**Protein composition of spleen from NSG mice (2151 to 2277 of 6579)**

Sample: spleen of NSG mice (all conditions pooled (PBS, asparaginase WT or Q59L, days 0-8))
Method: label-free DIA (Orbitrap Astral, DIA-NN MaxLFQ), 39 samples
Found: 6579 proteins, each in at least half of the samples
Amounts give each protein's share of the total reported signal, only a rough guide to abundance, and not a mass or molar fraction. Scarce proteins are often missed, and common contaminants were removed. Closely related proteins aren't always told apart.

2151. Hsd17b8; 72 ppm
2152. Fah; 72 ppm
2153. Slc39a11; 71 ppm, detected in 35 of 39
2154. Emc4; 71 ppm
2155. Ap3d1; 71 ppm
2156. Kpna4; 71 ppm
2157. Nipsnap2; 71 ppm
2158. Gtpbp4; 71 ppm
2159. Tollip; 71 ppm
2160. Bid; 71 ppm, detected in 34 of 39
2161. Msra; 71 ppm, detected in 38 of 39
2162. Itih3; 71 ppm
2163. Inf2; 71 ppm
2164. Palm; 71 ppm, detected in 38 of 39
2165. Ppp2r5d; 71 ppm
2166. Kif15; 71 ppm, detected in 38 of 39
2167. Srrm2; 71 ppm
2168. Tnfaip8l2; 71 ppm
2169. Pfdn2; 71 ppm
2170. Abhd11; 71 ppm, detected in 38 of 39
2171. Wipi2; 71 ppm
2172. Abi3; 71 ppm
2173. Irf2bp2; 71 ppm
2174. Zfr; 71 ppm
2175. Iigp1; 71 ppm
2176. Ktn1; 71 ppm
2177. Rab43; 71 ppm
2178. Jpt2; 71 ppm
2179. Pdhx; 71 ppm, detected in 38 of 39
2180. Hsdl2; 70 ppm
2181. Ifrd2; 70 ppm, detected in 38 of 39
2182. Sash3; 70 ppm
2183. Exoc4; 70 ppm
2184. Psme4; 70 ppm
2185. Nherf2; 70 ppm
2186. Pnn; 70 ppm
2187. Mtr; 70 ppm
2188. Thy1; 70 ppm
2189. Nek9; 70 ppm
2190. Dap3; 70 ppm, detected in 38 of 39
2191. Lnpep; 70 ppm
2192. Ctbp2; 70 ppm
2193. Hpf1; 70 ppm
2194. Dnm3; 70 ppm, detected in 33 of 39
2195. Plin4; 70 ppm
2196. Dync1li2; 70 ppm
2197. Plin3; 70 ppm
2198. Prpf3; 70 ppm
2199. Ces1b; 70 ppm
2200. Tbc1d2b; 70 ppm
2201. Abcb7; 70 ppm
2202. Bpifb9a; 70 ppm, detected in 23 of 39
2203. Xab2; 70 ppm
2204. Bnip1; 70 ppm, detected in 35 of 39
2205. Snf8; 70 ppm, detected in 36 of 39
2206. Gnl3; 70 ppm
2207. Aqr; 70 ppm
2208. Slc25a37; 70 ppm, detected in 38 of 39
2209. Fdps; 70 ppm
2210. Gpsm3; 70 ppm
2211. Impdh1; 69 ppm
2212. Osbpl8; 69 ppm
2213. L3hypdh; 69 ppm
2214. Rrm2; 69 ppm, detected in 38 of 39
2215. Ccdc6; 69 ppm
2216. Tsg101; 69 ppm
2217. Sec13; 69 ppm
2218. Nop56; 69 ppm
2219. Iscu; 69 ppm, detected in 34 of 39
2220. Bles03; 69 ppm
2221. Pmpca; 69 ppm
2222. Man2c1; 69 ppm
2223. Pds5b; 69 ppm
2224. P2rx4; 69 ppm, detected in 34 of 39
2225. Smap2; 69 ppm, detected in 37 of 39
2226. Eef1e1; 69 ppm
2227. Tbcel; 69 ppm
2228. Trim25; 69 ppm
2229. Susd2; 69 ppm
2230. Tnpo3; 69 ppm
2231. Atp6v0d1; 69 ppm
2232. Fmo2; 69 ppm
2233. Tubgcp6; 69 ppm
2234. Raver1; 69 ppm, detected in 38 of 39
2235. Bak1; 69 ppm
2236. Galt; 69 ppm
2237. Hint2; 68 ppm
2238. Cnot3; 68 ppm
2239. Itga6; 68 ppm
2240. Hsdl1; 68 ppm
2241. Cstf3; 68 ppm
2242. Pggt1b; 68 ppm
2243. Prpf31; 68 ppm
2244. Ythdf3; 68 ppm
2245. Cyth4; 68 ppm
2246. Renbp; 68 ppm
2247. Itm2b; 68 ppm
2248. Armc3; 68 ppm, detected in 34 of 39
2249. Pacs1; 68 ppm
2250. H2-T24; 68 ppm, detected in 38 of 39
2251. Syn2; 68 ppm, detected in 36 of 39
2252. Naxd; 68 ppm
2253. Atxn10; 68 ppm
2254. Nudt3; 68 ppm
2255. Rheb; 68 ppm
2256. Rab9a; 68 ppm
2257. Afg2b; 68 ppm
2258. Serpina3i; 68 ppm
2259. Nbea; 68 ppm, detected in 36 of 39
2260. Gmfg; 68 ppm
2261. Agpat4; 68 ppm
2262. Tor1aip1; 68 ppm
2263. Hdhd5; 67 ppm, detected in 38 of 39
2264. Cbl; 67 ppm
2265. Q9D937 – Uncharacterized protein C11orf98 homolog; 67 ppm
2266. Myof; 67 ppm
2267. Prpf40a; 67 ppm
2268. Wdr91; 67 ppm
2269. Oxa1l; 67 ppm, detected in 37 of 39
2270. Rgs10; 67 ppm
2271. Atxn2l; 67 ppm
2272. Vta1; 67 ppm
2273. Dcn; 67 ppm, detected in 38 of 39
2274. Fn3k; 67 ppm, detected in 38 of 39
2275. Txnrd2; 67 ppm
2276. Atad1; 67 ppm
2277. Pgrmc2; 67 ppm, detected in 36 of 39